# Rattus norvegicus RT1-A2 – RT1 class I, A2

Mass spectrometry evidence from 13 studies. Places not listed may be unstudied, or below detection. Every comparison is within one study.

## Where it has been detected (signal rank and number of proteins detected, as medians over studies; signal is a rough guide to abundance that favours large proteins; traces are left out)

lung	#150 of 5100 (1 study)
testis	#770 of 4400 (2 studies, 620 to 920)
kidney	#810 of 3800 (2 studies, 720 to 910)
skeletal muscle	#830 of 3400 (1 study)
liver	#930 of 3400 (5 studies, 640 to 2000)
left ventricle	#1800 of 5400 (1 study)
right atrium	#2000 of 5700 (1 study)
left atrium	#2200 of 5600 (1 study)
RCS cells	#1700 of 3400 (1 study)
right ventricle	#2200 of 5300 (1 study)
cardiac fibroblasts	#1900 of 2800 (1 study)
R28 cells	#2700 of 4200 (1 study)

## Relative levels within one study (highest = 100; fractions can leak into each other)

lung 100, kidney 27, skeletal muscle 17, testis 15

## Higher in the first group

hearts of young Sprague-Dawley rats, males and females pooled | doxorubicin vs saline | 1.5× (n=6)
hippocampus of young (1.5-month-old) male rats | NHE6 knockout vs wild type | 1.5× (n=7)
hippocampus of 8.5-month-old male rats | NHE6 knockout vs wild type | 2.7× (n=7)

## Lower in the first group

membrane-enriched fraction of rat L6 myoblast cell line differentiated into myotubes | 7-day myotubes vs undifferentiated myoblasts | 1.4× (n=3)

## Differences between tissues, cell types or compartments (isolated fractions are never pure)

Rattus norvegicus | lung vs kidney | 3.4× higher (n=4)
Rattus norvegicus | testis vs kidney | 1.7× lower (n=4)